Bordetella pertussis tatB – Sec-independent protein translocase protein TatB

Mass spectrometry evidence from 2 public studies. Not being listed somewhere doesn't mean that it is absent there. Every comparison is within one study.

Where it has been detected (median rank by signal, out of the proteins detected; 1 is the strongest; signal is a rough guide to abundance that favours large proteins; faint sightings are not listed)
• cultured cells	rank 600 of 2300 (1 study)

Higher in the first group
• Bordetella pertussis Tohama I cultured in Steiner-Scholte medium | iron-depleted vs iron-replete medium, wild type | 1.7× (n=4)

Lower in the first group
• Bordetella pertussis Tohama I cultured in Steiner-Scholte medium | hfq deletion vs wild type, both in iron-depleted medium | 2.4× (n=4)
• Bordetella pertussis Tohama I cultured in Steiner-Scholte medium | iron-depleted vs iron-replete medium, hfq mutant | 1.8× (n=4)